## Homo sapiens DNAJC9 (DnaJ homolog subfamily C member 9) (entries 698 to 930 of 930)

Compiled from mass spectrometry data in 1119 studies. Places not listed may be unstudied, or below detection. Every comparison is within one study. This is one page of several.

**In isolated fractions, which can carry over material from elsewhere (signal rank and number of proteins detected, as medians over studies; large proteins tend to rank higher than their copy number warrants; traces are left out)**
HEK293 cells, soluble fraction: no. 1200 of 4200 (1 study)
MDA-MB-231 cells, membranes: no. 1200 of 4300 (1 study)
Huh7 cells, cytoplasm: no. 1500 of 5700 (1 study)
IMR-90 cells, insoluble fraction: no. 1800 of 7300 (1 study)
fibroblasts, nucleus: no. 1900 of 6600 (1 study)

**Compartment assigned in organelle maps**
nucleus: U2OS cells, HEK293 cells, iNeurons
cytosol: NCI-H1975 cells, SGBS adipocytes

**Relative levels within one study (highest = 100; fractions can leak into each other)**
haematopoietic and lymphoid cancer cell lines 100, large intestine cancer cell lines 55, autonomic ganglia cancer cell lines 49, pancreas cancer cell lines 43, down to central nervous system cancer cell lines 27
neural progenitor cells 100, induced pluripotent stem cells 57, cortical neurons 43
Kupffer cells 100, liver sinusoidal endothelial cells 82, hepatic stellate cells 24
HT-29 cells 100, RKO cells 72, induced pluripotent stem cells 45
ECRF24 cells 100, Caki-1 cells 74, ACHN cells 64, Caki-2 cells 45, down to A-498 cells 39
KG-1a cells 100, SET-2 cells 95, UT-7 cells 86, HEL92.1.7 cells 69, down to HL-60 cells 25
SH-4 cells 100, RPMI-7951 cells 97, SK-MEL-1 cells 86, A375 cells 59, down to G-361 cells 37
PEER cells 100, CCRF-HSB-2 cells 73, COG-LL-332h cells 71, MOLT-14 cells 70, down to ALL-PO cells 32
COR-L24 cells 100, TT cells 53, KYSE-270 cells 49, SU.86.86 cells 39
HFE cells 100, NUGC cells 49, MKN cells 47
stromal vascular fraction 100, white adipose tissue 39, adipocytes 14
HLE cells 100, PH5CH hepatocytes 94, HLF cells 72, SNU-387 cells 56, down to HuH-6 cells 33
BLM cells 100, Jurkat cells 93, K562 cells 91, NCI-H1975 cells 77, down to NCI-H2030 cells 43
SW1990 cells 100, AsPC-1 cells 98, HPAC cells 87, PANC-1 cells 84, down to MIA PaCa-2 cells 29
PH5CH-LTm cells 100, HLE cells 95, PH5CH cells 88, PH5CM-LTb1 cells 88, down to Huh-6 cells 32
astrocytes membranes 100, GIN28 cells membranes 100, GIN31 cells membranes 58, GIN8 cells membranes 44
PANC-1 cells 100, PANC-1 and stellate cell co-culture 89
CaOV3 cells 100, IGROV1 cells 96, SK-OV-3 cells 95, NIH:OVCAR-3 cells 70, down to KURAMOCHI cells 39
bone marrow reticulocytes 100, red blood cells 45, reticulocytes 43
fractions of neural stem cells: nucleus 100, whole 54, cytosol 45
fractions of HEK293T cells: microsomes 100, whole 42, REEP5-positive ER membrane vesicles 38
fractions of HEK293T cells: microsomes 100, SEC61b-positive ER membrane vesicles 44, whole 38
fractions of MDA-MB-231 cells: blebbisomes 100, large extracellular vesicles 90, motile vesicles 65, small extracellular vesicles 44

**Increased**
CR-1-31-B (10 nM, 36 h) vs DMSO, in BRAF-inhibitor-resistant human A375R melanoma cells selected with PLX4032: 1.5× (n=4)
SARS-CoV-2 infection vs mock, in primary human brain astrocytes cultured from healthy cortical tissue: 1.5× (n=3)
HIV-1 and SARS-CoV-2 co-infection vs mock, in primary human brain astrocytes cultured from healthy cortical tissue: 1.8× (n=3)
bone marrow (immature) reticulocytes vs circulating reticulocytes, in human bone marrow reticulocytes vs human circulating reticulocytes isolated from peripheral blood: 2.3× (n=4)
SARS-CoV-2 infection vs mock, both vehicle-treated, in primary normal human bronchial epithelial cells (NHBE) grown in culture: quantified only in SARS-CoV-2 vehicle (n=6)
3D culture vs 2D culture, in human C3A hepatocellular carcinoma cells: 1.8× (n=3)
SARS-CoV-2 infection (24 h) vs mock, in human Calu-3 cells: 1.6× (n=3)
day 25 vs day 0 of differentiation, in human cerebral organoids derived from stem cells: 1.5× (n=4)
day 43 vs day 0 of differentiation, in human cerebral organoids derived from stem cells: 1.7× (n=4)
embryoid bodies vs iPSCs, in embryoid bodies differentiated from human hi12 iPSCs vs human hi12 induced pluripotent stem cells: 1.6× (n=3)
IFNα2a vs untreated, in USP18 knockout, in human HAP1 cells: 1.9× (n=3)
Zika virus infection vs mock, in empty-vector control cells, in human Huh7.5 hepatoma cells transduced with lentivirus: 1.8× (n=4)
day 8 vs day 0 of neuronal differentiation, in H9 human embryonic stem cells differentiating into induced neurons by NGN2 induction: 1.8× (n=2)
day 10 vs day 0 of neuronal differentiation, in H9 human embryonic stem cells differentiating into induced neurons by NGN2 induction: 1.5× (n=2)
day 12 vs day 0 of neuronal differentiation, in H9 human embryonic stem cells differentiating into induced neurons by NGN2 induction: 1.3× (n=2)
iPSC 201B7 vs parental dermal fibroblasts, in human induced pluripotent stem cells 201B7 vs human dermal fibroblasts HDF1388 in culture: 2.6× (n=3)
JC polyomavirus infection (day 14) vs mock infection, in small extracellular vesicles from the supernatant of human iPSC-derived astrocytes: 3.3× (n=4)
JC polyomavirus infection (day 21) vs mock infection, in small extracellular vesicles from the supernatant of human iPSC-derived astrocytes: 4.9× (n=4)
10 nM obatoclax (24 h) vs DMSO, in P525L mutant FUS-eGFP neurons, in iPSC-derived neurons expressing FUS-eGFP: 4.6×
hepatocellular carcinoma tumor vs adjacent non-tumor tissue, in liver tissue from patients with hepatocellular carcinoma: 3.8× (n=124)
lymphocyte-rich hepatocellular carcinoma vs adjacent normal tissue, in formalin-fixed paraffin-embedded liver tissue from patients with hepatocellular carcinoma: 3.3× (n=13)
large cell neuroendocrine carcinoma vs adenocarcinoma, in early-stage non-small cell lung cancer tumours: 1.5× (n=10)
Melbourne Medium vs conventional DMEM, both in 2D culture, in human MDA-MB-231 breast cancer cells: 1.8× (n=4)
100 nM crenolanib vs DMSO control, in extracellular vesicles secreted by human MOLM-14 acute myeloid leukemia cells: 1.3× (n=3)
neural progenitor cells vs pluripotent stem cells, in neural progenitor cells differentiated from human induced pluripotent stem cells vs human induced pluripotent stem cells: 1.8× (n=6)
day 21 neural stem cells vs day 0 iPSCs, in 3D neural stem cell spheroids derived from human SBAD2 iPSCs by neural induction vs human SBAD2 induced pluripotent stem cells: 2.8× (n=5)
5 uM brequinar (7 days) vs DMSO, in human PaTu-8902 pancreatic cancer cells: 2.2× (n=3)
long-term zinc treatment vs untreated, in human PC-3 prostate cancer cells: 1.5× (n=3)
fragile X syndrome vs control, in neurons differentiated from human pluripotent stem cells: 1.5× (n=4)
48 h after enzymatic dissociation vs undissociated monolayer, in human induced pluripotent stem cell-derived retinal pigment epithelium monolayers: 1.8× (n=3)
enlarged cells vs contact-inhibited cells, both in palbociclib for 6 days, in human RPE1 cells arrested in G1 with palbociclib: 1.5× (n=3)
periprosthetic joint infection vs non-infectious arthroplasty failure, in sonicate fluid from arthroplasty components removed at revision surgery from people: 1.8× (n=24)
4 days vs 0 min of differentiation, in human pluripotent stem cells differentiating into cerebral organoids: 1.4× (n=4)
8 days vs 0 min of differentiation, in human pluripotent stem cells differentiating into cerebral organoids: 1.7× (n=4)
SW620 vs SW480 cells, in human SW620 colorectal adenocarcinoma cells vs human SW480 colorectal adenocarcinoma cells: 1.4× (n=3)
TNF plus cycloheximide (24 h) vs before treatment, in culture supernatant of human THP-1 cells: 1.9× (n=4)
H2O2 (60 min) vs untreated, in chromatin fraction of human U2OS cells: 2.6× (n=4)
fibroid vs myometrium, in uterine fibroid tissue from women undergoing surgery vs uterine myometrium tissue from women undergoing surgery for uterine fibroids: 1.3× (n=39)
reconditioning with whole blood vs decellularized, in tissue-engineered human veins: 1.6× (n=15)

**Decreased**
6 Gy irradiation (48 h) vs untreated, in PBRM1 knockout cells, in human 1BR3-hTERT immortalized fibroblasts: 2.5× (n=2)
22Rv1 prostate cancer cells vs benign RWPE-1 cells, both in MEM, in human 22Rv1 prostate cancer cells vs human RWPE-1 benign prostate epithelial cells: 1.7× (n=3)
actinomycin D + nutlin-3a vs untreated, in human A549 lung carcinoma cells (lysate): 4.1× (n=3)
bleomycin (60 ug/mL, 72 h) vs DMSO control, in human A549 lung adenocarcinoma cells: 2.3× (n=5)
4 Gy ionizing radiation vs unirradiated, both PRDX6 knockdown, in human A549 lung carcinoma cells: 1.5× (n=3)
doxycycline-induced EWSR1-FLI1 knockdown vs untreated, in human A673 Ewing sarcoma cells with doxycycline-inducible EWSR1-FLI1 shRNA: 1.9× (n=3)
osteogenic induction for 14 days vs growth medium (day 0), mock control cells, in human ASC/TERT1 adipose-derived mesenchymal stem cells carrying an empty vector: 2.2× (n=3)
osteogenic induction for 14 days vs growth medium (day 0), control shRNA cells, in human ASC/TERT1 adipose-derived mesenchymal stem cells carrying a control shRNA vector: 1.5× (n=3)
EBV infection (2 days) vs uninfected, in primary B cells isolated from human peripheral blood and cultured: 1.5× (n=3)
doxycycline-induced EWSR1-ERG knockdown vs untreated, in human CHLA-25 Ewing sarcoma cells with doxycycline-inducible EWSR1-ERG shRNA: 2.1× (n=3)
neurons vs neural progenitor cells, in cortical neurons differentiated from human induced pluripotent stem cells vs neural progenitor cells differentiated from human induced pluripotent stem cells: 2.2× (n=6)
cortical organoids (IDMA medium) vs undifferentiated iPSCs, in 10-week cortical organoids differentiated from human induced pluripotent stem cells vs human induced pluripotent stem cells (UCLiOO017-A-1 line): 8× (n=3)
conversion into adipocyte-like cells vs non-converted fibroblasts, in normal human dermal fibroblasts cultured in vitro: 5.8× (n=6)
14 days of differentiation (PBS) vs undifferentiated, in human neural stem cells differentiated in culture for 14 days vs human neural stem cells in culture: 1.9× (n=3)
30 days of differentiation vs undifferentiated stem cells, in human neocortex-derived neuroepithelial stem cell cultures: 5.1× (n=3)
60 days of differentiation vs undifferentiated stem cells, in human neocortex-derived neuroepithelial stem cell cultures: 7.9× (n=3)
90 days of differentiation vs undifferentiated stem cells, in human neocortex-derived neuroepithelial stem cell cultures: 8.4× (n=3)
120 days of differentiation vs undifferentiated stem cells, in human neocortex-derived neuroepithelial stem cell cultures: 4.9× (n=2)
WEHI-092 (10 µM, 6 h) vs DMSO, in human DLD-1 colorectal cancer cells: 1.5× (n=5)
WEHI-092 (6 h) vs DMSO, in human DLD-1 colorectal adenocarcinoma cells: 1.5× (n=5)
doxycycline-induced EWSR1-FLI1 knockdown vs untreated, in human EW-22 Ewing sarcoma cells with doxycycline-inducible EWSR1-FLI1 shRNA: 1.6× (n=3)
doxycycline-induced EWSR1-ERG knockdown vs untreated, in human EW-3 Ewing sarcoma cells with doxycycline-inducible EWSR1-ERG shRNA: 1.9× (n=3)
gefitinib-resistant HCC827/GR vs parental HCC827, in human HCC827 lung adenocarcinoma cells: 1.8× (n=3)
LYSET knockout vs wild type, in lysosomes purified from human HEK293T cells: 2.2× (n=3)
day 12 of HC3X differentiation vs day 0 undifferentiated, in human induced pluripotent stem cells undergoing hepatogenic differentiation: 2.7× (n=4)
day 20 of HC3X differentiation vs day 0 undifferentiated, in human induced pluripotent stem cells undergoing hepatogenic differentiation: 2.8× (n=4)
Torin2 (24 h) vs DMSO, in human HMC3 microglial cells: 1.7× (n=3)
CD44 siRNA knockdown vs control, in human Hs578T breast cancer cells: 1.5× (n=3)
miR-940 overexpression vs control pre-miR transfection, in human HT-1080 fibrosarcoma cells: 1.8× (n=4)
ionizing radiation-induced senescence vs proliferating cells, in human hTERT RPE-1 retinal pigment epithelial cells: 8.6× (n=4)
replicative senescent vs proliferative, in NP-40-insoluble fraction of human IMR90 lung fibroblasts: 1.7× (n=4)
replicative senescent vs proliferative, both ATP-supplemented, in NP-40-insoluble fraction of human IMR90 lung fibroblasts: 1.6× (n=4)
replicative senescent vs proliferative, in NP-40-soluble fraction of human IMR90 lung fibroblasts: 1.8× (n=4)
replicative senescent vs proliferative, both ATP-supplemented, in NP-40-soluble fraction of human IMR90 lung fibroblasts: 2× (n=4)
replicative senescent vs proliferative, in total lysate of human IMR90 lung fibroblasts: 1.8× (n=4)
Inflachromene (5 days) vs untreated, in proliferative early-passage human IMR90 lung fibroblasts: 4.1× (n=3)
serum starvation (0.01% FBS, 1 day) vs complete medium, in proliferative early-passage human IMR90 lung fibroblasts: 2.8× (n=3)
replicative senescence vs proliferative cells, in human IMR90 lung fibroblasts: 1.6× (n=4)
replicative senescence vs proliferative, in human IMR90 lung fibroblasts: 1.5× (n=4)
Ngn2-induced neurons (18 days) vs hiPSCs, in human hiPSC-derived Ngn2-induced neurons vs human hiPSCs: 2.9× (n=2)
ATG12 knockout vs wild type, in day-12 induced neurons derived from human H9 embryonic stem cells: 1.4× (n=3)
9 days of differentiation vs undifferentiated iPSCs, in human iPSC-derived NGN2-induced glial-free excitatory neurons (igNeurons) differentiated from iPSCs: 1.8× (n=3)
day 7 of neuronal induction vs undifferentiated iPSCs, in human iPSC-derived cells carrying doxycycline-inducible NGN2, cultured feeder-free: 3.1× (n=3)
day 14 of neuronal induction vs undifferentiated iPSCs, in human iPSC-derived cells carrying doxycycline-inducible NGN2, cultured feeder-free: 2.2× (n=3)
day 60 vs day 5 of maturation, wild type, in human iPSC-derived cardiomyocytes: 5.9× (n=3)
day 60 vs day 5 of maturation, cTnC D65A mutant, in human iPSC-derived cardiomyocytes: 3.1× (n=3)
day 7 of neuronal differentiation vs undifferentiated iPSCs, in human KOLF2.1J iPSCs differentiated into neurons in culture: 1.8× (n=5)
day 10 of neuronal differentiation vs undifferentiated iPSCs, in human KOLF2.1J iPSCs differentiated into neurons in culture: 3.8× (n=5)
day 14 of neuronal differentiation vs undifferentiated iPSCs, in human KOLF2.1J iPSCs differentiated into neurons in culture: 5.2× (n=5)
day 21 of neuronal differentiation vs undifferentiated iPSCs, in human KOLF2.1J iPSCs differentiated into neurons in culture: 6.2× (n=5)
day 28 of neuronal differentiation vs undifferentiated iPSCs, in human KOLF2.1J iPSCs differentiated into neurons in culture: 3.3× (n=5)
day 5 vs day 0 of doxycycline-induced NGN3 differentiation, in human NGN3-inducible iPSC-derived neurons (NGN3m line) differentiated in culture: 2.1× (n=3)
day 5 vs day 3 of doxycycline-induced NGN3 differentiation, in human NGN3-inducible iPSC-derived neurons (NGN3m line) differentiated in culture: 2.8× (n=3)
HSV-1 (MOI 0.1, 5 days) vs mock infection, in human iPSC-derived (KOLF2.1J) neurons differentiated for 21 days: 2× (n=3)
HSV-1 (MOI 1, 5 days) vs mock infection, in human iPSC-derived (KOLF2.1J) neurons differentiated for 21 days: 4× (n=3)
HSV-1 (MOI 5, 5 days) vs mock infection, in human iPSC-derived (KOLF2.1J) neurons differentiated for 21 days: 2.4× (n=3)
day 4 of differentiation vs day 0 iPSCs, in human Ff-I01 iPSCs differentiated into hepatocyte-like cells in 2D culture: 1.5× (n=2)
day 7 of differentiation vs day 0 iPSCs, in human Ff-I01 iPSCs differentiated into hepatocyte-like cells in 2D culture: 1.7× (n=3)
day 9 of differentiation vs day 0 iPSCs, in human Ff-I01 iPSCs differentiated into hepatocyte-like cells in 2D culture: 1.7× (n=3)
day 11 of differentiation vs day 0 iPSCs, in human Ff-I01 iPSCs differentiated into hepatocyte-like cells in 2D culture: 2.1× (n=3); this study has 3 more such comparisons
apical-out suspension culture vs Matrigel culture, both in differentiation medium for 6 days, in human jejunal enteroids derived from adult stem cells: 2.6× (n=4)
chronic BRAF-inhibitor resistant vs parental, both DMSO-treated, in human K029A melanoma cells: 1.5× (n=3)
ATP6V1E1 knockdown vs non-targeting control, in lysosomes isolated by Lyso-IP from human K562 CRISPRi cells (total lysosomal extract): 1.6× (n=3)
differentiation day 2 (48 h) vs proliferating myoblasts (day -1), in immortalized human KM155C25 skeletal muscle satellite cells: 1.6× (n=3)
differentiation day 3 (72 h) vs proliferating myoblasts (day -1), in immortalized human KM155C25 skeletal muscle satellite cells: 2.1× (n=3)
differentiation day 4 (96 h) vs proliferating myoblasts (day -1), in immortalized human KM155C25 skeletal muscle satellite cells: 2.6× (n=3)
LNCaP prostate cancer cells vs benign RWPE-1 cells, both in MEM, in human LNCaP prostate cancer cells vs human RWPE-1 benign prostate epithelial cells: 2.5× (n=3)
10 nM R1881 vs ethanol vehicle, in human LNCaP cells grown in charcoal-stripped serum medium: 2.4× (n=3)
day 15 of differentiation vs day 0, wild type, in human LUHMES cells differentiated towards neurons in culture: 1.8× (n=3)
lung adenocarcinoma vs matched adjacent normal lung, in surgically resected lung tissue from lung adenocarcinoma patients: 2.2× (n=22)
M1 macrophages vs monocytes, in monocyte-derived myeloid cells from healthy human blood donors vs monocytes from healthy human blood donors: 15× (n=3)
M2 macrophages vs monocytes, in monocyte-derived myeloid cells from healthy human blood donors vs monocytes from healthy human blood donors: 10× (n=3)
palbociclib (7 days) vs DMSO, in serum-containing medium, in human MDA-MB-231 breast cancer cells: 3.7× (n=2)
palbociclib (7 days) vs DMSO, serum-free medium for the last 24 h, in human MDA-MB-231 breast cancer cells: 2.9× (n=3)
palbociclib (7 days) vs DMSO, in serum-free culture medium of human MDA-MB-231 breast cancer cells: 1.5× (n=3)
doxycycline-induced EWSR1-FLI1 knockdown vs untreated, in human MHH-ES-1 Ewing sarcoma cells with doxycycline-inducible EWSR1-FLI1 shRNA: 2.1× (n=3)
PMA (96 h) vs untreated, in human MO3.13 oligodendroglial cell line: 1.5× (n=3)
day 10 vs day 1 of differentiation, without IGF1, in primary human myotubes differentiated in culture from skeletal muscle myoblasts in serum-free medium: 2.5× (n=4)
day 10 vs day 1 of differentiation, with IGF1, in primary human myotubes differentiated in culture from skeletal muscle myoblasts in serum-free medium: 2.2× (n=4)
doxycycline-induced CDS2 knockout vs DMSO vehicle, in human OMM2.5 uveal melanoma cells expressing Cas9 with a doxycycline-inducible CDS2 sgRNA: 1.4× (n=3)
day 59 duct-like organoids vs day 13 pancreatic progenitors, in pancreatic cells differentiated in vitro from human embryonic stem cell line HUES8: 1.6× (n=3)
day 3 vs day 0 of neuronal induction, 2D culture, in human ReNcell neural stem cells differentiated into neurons: 1.7× (n=2)
day 8 vs day 0 of neuronal induction, 2D culture, in human ReNcell neural stem cells differentiated into neurons: 3.3× (n=2)
day 18 vs day 0 of neuronal induction, 2D culture, in human ReNcell neural stem cells differentiated into neurons: 3.4× (n=2)
day 3 vs day 0 of neuronal induction, 3D culture, in human ReNcell neural stem cells differentiated into neurons: 1.8× (n=2); this study has 2 more such comparisons
palbociclib 6 days vs 2 days, in human RPE1 cells arrested in G1 with palbociclib: 1.5× (n=3)
differentiation for 10 days vs undifferentiated, wild type, in human SH-SY5Y neuroblastoma cells: 2.7× (n=3)
chronic vs acute stimulation at day 8, in in vitro stimulated primary human T cells: 1.6× (n=3)
day 60 vs day 40, in intact dorsal forebrain-enriched telencephalic organoids grown from human H9 embryonic stem cells: 1.5× (n=3)
day 90 vs day 60, in intact dorsal forebrain-enriched telencephalic organoids grown from human H9 embryonic stem cells: 1.4× (n=3)
PMA-differentiated M0 macrophages vs undifferentiated THP-1 monocytes, in PMA-differentiated human THP-1 macrophages vs human THP-1 cells: 2.4× (n=3)
TBXT-inhibiting DARPin D4 vs control DARPin E3_5, both with non-targeting sgRNA, in human UM-Chor1 chordoma cells expressing Cas9: 1.7× (n=3)
TA shRNA knockdown vs no knockdown, both with doxycycline for 9 days, in human WaGa Merkel cell carcinoma cells: 1.6× (n=3)
aging vs control, in human WI-38 fibroblast cells: 5.1×

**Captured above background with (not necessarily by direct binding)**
ARNTL pull-down vs IgG, enzalutamide-resistant 42D cells, in RIME pull-downs from human 42D enzalutamide-resistant prostate cancer cells: 2.8× (n=4)
p62 pull-down vs IgG control, untreated cells, in anti-p62 immunoprecipitates from human A549 cells vs IgG control immunoprecipitates from human A549 cells: 3.3× (n=4)
TCL1A antibody pull-down vs IgG isotype control, in immunoprecipitates from human chronic lymphocytic leukemia cells vs immunoprecipitates from human B-cell lysates: quantified only in CLL TCL1A IP (n=3)
anti-FLAG (FLAG-TCF7L1) pull-down vs IgG control, in chromatin immunoprecipitates from doxycycline-induced human H9-TCF7L1 embryonic stem cells: quantified only in FLAG-TCF7L1 (n=3)
SRBD1-HA pull-down vs parental cells without HA tag, in anti-HA pull-downs from formaldehyde-crosslinked human HAP1 cells: 2.2× (n=4)
DDX5 IP vs IgG IP, mock-infected, in anti-DDX5 immunoprecipitates from human HCT116 cells: quantified only in Mock DDX5 (n=2)
DDX5 IP vs IgG IP, SINV-infected, in anti-DDX5 immunoprecipitates from human HCT116 cells: quantified only in SINV DDX5 (n=3)
EdU-biotin nascent DNA pull-down vs no biotin-azide control, in nascent DNA iPOND pull-downs from human HCT116 cells: quantified only in untreated (n=3)
SH-SZT2 pull-down (starved) vs SH-GFP pull-down, in anti-Strep pull-downs from human HEK293 Flp-In T-REx cells inducibly expressing SH-tagged bait: 9.8× (n=6)
chromatosome (unmodified H1.2) pull-down vs empty beads, in streptavidin-bead pull-downs from human HEK293T cell lysate: 8.3× (n=3)
CEP70 CC1-2 fragment pull-down vs RAF1 control pull-down, in anti-FLAG pull-downs from human HEK293T cells transfected with N-terminal Strep-Flag-tagged constructs: 2× (n=6)
K1 anti-dsRNA antibody pull-down vs control, after RNase T1 treatment, in anti-dsRNA antibody pull-downs from RNase T1-treated human HEK293T cell lysate: 5.2× (n=4)
APEX2-lamin A fusion vs free APEX2, in streptavidin pull-downs of biotinylated proteins from live human HEK293T cells expressing APEX2 constructs: 2.3× (n=4)
ARNTL pull-down vs IgG, cells in FBS, in RIME pull-downs from human LNCaP prostate cancer cells: 3× (n=4)
ARNTL pull-down vs IgG, cells treated with enzalutamide for 48 h, in RIME pull-downs from human LNCaP prostate cancer cells: 2.6× (n=4)
TRIM24 pull-down vs IgG, in RIME pull-downs from human MCF-7 cells: 4.1× (n=4)
anti-ER pull-down vs rabbit IgG, both DMSO-treated, in RIME pull-downs from human MCF7 cells: quantified only in ER DMSO (n=4)
anti-ER pull-down vs rabbit IgG, both Nutlin-treated, in RIME pull-downs from human MCF7 cells: 3.6× (n=4)
His6-Max pull-down vs His6-GFP control pull-down, in His6-tagged bait pull-downs on m-IMAC columns from human MCF-7 cell lysate: 4.4× (n=3, technical repeats)
histone H3.3 wild-type pull-down vs control pull-down, in anti-tag immunoprecipitates from human neural stem cells: quantified only in H3.3 WT (n=3)
histone H3.3 G34R pull-down vs control pull-down, in anti-tag immunoprecipitates from human neural stem cells: quantified only in H3.3 G34R (n=2)
vA-202 lncRNA pull-down vs beads-only control, in streptavidin bead pull-downs from human ovarian cancer epithelial cell lysate: quantified only in vA-202 RNA (n=3)
poly(I:C) vs poly(C), in nucleic acid affinity pull-downs from lysates of human THP-1 cells: 17× (n=4)
double-stranded ISD vs single-stranded ISD DNA, in nucleic acid affinity pull-downs from lysates of human THP-1 cells: 35× (n=3)
GFP-VPS4a pull-down vs GFP control pull-down, in anti-GFP pull-downs from human U2OS cells: 4.9× (n=3)
AR pull-down vs normal rabbit serum control pull-down, both with DHT for 2 h, in RIME chromatin pull-downs from human VCaP cells: quantified only in AR DMSO DHT (n=3)

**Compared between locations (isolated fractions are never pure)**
primary adipocytes vs stromal vascular fraction, in Homo sapiens: 6.8× lower (n=7)
nucleus vs cytosol, resting cells, in Homo sapiens CD4+ T cells: 3.1× lower (n=3)
membrane/organelle fraction vs cytosol, resting cells, in Homo sapiens CD4+ T cells: 1.9× lower (n=3)
DCX-YFP positive vs negative cells, time point 2, in FACS-sorted cells from human cerebral organoids carrying a DCX-YFP reporter: 7.5× lower (n=3)
cortical plate vs ventricular zone, in microdissected layers of human developing neocortex: 4.4× lower (n=4, technical repeats)
microsomes vs cell lysate, in human HEK293T cells expressing cleavable epitope-tagged REEP5: 2.1× higher (n=3)
microsomes vs cell lysate, in human HEK293T cells expressing cleavable epitope-tagged SEC61b: 2.1× higher (n=3)
HepG2 cells vs PH5CH hepatocytes, in Homo sapiens: 2× lower (n=3)
HT-29 cells vs iPSCs, in Homo sapiens: 2.2× higher (n=3)
HUVECs vs iPSCs, in Homo sapiens: 1.6× higher (n=3)
KURAMOCHI vs OVSAHO cells, in Homo sapiens: 1.5× lower (n=6)
KURAMOCHI vs NIHOVCAR3 cells, in Homo sapiens: 1.7× lower (n=6)
KURAMOCHI vs CAOV3 cells, in Homo sapiens: 2.5× lower (n=6)
CD44-negative GLAST-negative oligodendrocyte-like cells vs CD44-positive GLAST-positive astrocyte-like cells, in sorted cells of the IDH1-mutant astrocytoma-derived line LGG275 after growth factor withdrawal: 2.4× higher (n=3)
MoVes vs small EVs, in extracellular vesicles from human MDA-MB-231 breast cancer cells: 1.5× higher (n=3)
nucleus vs whole cell input, in human neural stem cells: 1.8× higher (n=4)
nucleus vs cytosol, in human neural stem cells: 2.2× higher (n=4)
hSYN1::dTomato+ neurons vs SOX2::EGFP+ progenitors at day 40, in Homo sapiens: 1.8× lower (n=3)
hSYN1::dTomato+ neurons vs SOX2::EGFP+ progenitors at day 60, in Homo sapiens: 2.3× lower (n=3)
hSYN1::dTomato+ neurons vs SOX2::EGFP+ progenitors at day 90, in Homo sapiens: 2× lower (n=3)
hSYN1::dTomato+ neurons vs SOX2::EGFP+ progenitors at day 120, in Homo sapiens: 1.9× lower (n=3)
PC3 vs 22RV1 cells, both vehicle controls in full medium, in Homo sapiens: 1.8× higher (n=2)
RKO cells vs iPSCs, in Homo sapiens: 1.6× higher (n=3)
small membrane-bound remnants vs cell lysate, in human SW480 colorectal cancer cells: quantified only in SW480 lysate (n=3)
small membrane-bound remnants vs cell lysate, in human SW620 colorectal cancer cells: 2.6× lower (n=3)
extracellular vesicles vs whole cell lysate, in Homo sapiens trophectoderm stem cells: 3.1× lower (n=6)
whole adipose tissue vs stromal vascular fraction, in Homo sapiens: 2.2× lower (n=7)

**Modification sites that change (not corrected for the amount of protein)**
S109 phosphorylation (Q8WXX5): HBSS starvation (1 h) vs fed DMEM, in human A549 cells: 2.3× higher (n=6)
S109 phosphorylation (Q8WXX5): 10% serum (10 min) vs untreated, in human cardiac myocytes (HCM) in culture: 2× higher (n=4)
S109 phosphorylation (Q8WXX5): 10% serum (10 min) vs untreated, in human DLD-1 cells: 1.5× higher (n=4)
S109 phosphorylation (Q8WXX5): 10% serum (10 min) vs untreated, in human HaCaT cells: 4.4× higher (n=4)
S109 phosphorylation (Q8WXX5): 10% serum (10 min) vs untreated, in human ML-1 cells: 1.5× higher (n=4)
S109 phosphorylation (Q8WXX5): cisplatin for 24 h vs untreated, V5 control cells, in human OVCAR5 ovarian cancer cells: quantified only in V5 untreated (n=4)
S109 phosphorylation (Q8WXX5): cisplatin for 24 h vs untreated, V5-CT45 cells, in human OVCAR5 ovarian cancer cells: quantified only in CT45 untreated (n=4)
S109 phosphorylation (Q8WXX5): brigatinib (2.5 µM, 1 h) vs untreated, in human OVCAR-8 ovarian cancer cells: 2.6× lower (n=3)
S109 phosphorylation (Q8WXX5): brigatinib (2.5 µM, 24 h) vs untreated, in human OVCAR-8 ovarian cancer cells: 2.2× lower (n=3)
S109 phosphorylation (Q8WXX5): USP7 inhibitor (2 h) vs untreated, in human retinal pigment epithelial cells: 1.6× higher (n=3)
S109 phosphorylation (Q8WXX5): USP7 inhibitor (4 h) vs untreated, in human retinal pigment epithelial cells: 1.6× higher (n=2)
S109 phosphorylation (Q8WXX5): SCF (30 min) vs untreated, in human skin-derived mast cells cultured from skin: 2× higher (n=3)
S109 phosphorylation (Q8WXX5): SCF (30 min) vs untreated, in human skin-derived mast cells cultured from foreskin tissue: 2× higher (n=3)
S109 phosphorylation (Q8WXX5): LB-100 (4 µM, 12 h) vs untreated, in human SW-480 colorectal adenocarcinoma cells: 1.7× higher (n=4)
S215 phosphorylation (Q8WXX5): vvDD-IL2 vaccinia virus infection vs mock, in human PANC-1 pancreatic carcinoma cells: 1.4× higher (n=4)
S215 phosphorylation (Q8WXX5): USP7 inhibitor (2 h) vs untreated, in human retinal pigment epithelial cells: 1.3× higher (n=3)
S215 phosphorylation (Q8WXX5): okadaic acid vs untreated, in human retinal pigment epithelial cells: 15× higher (n=3)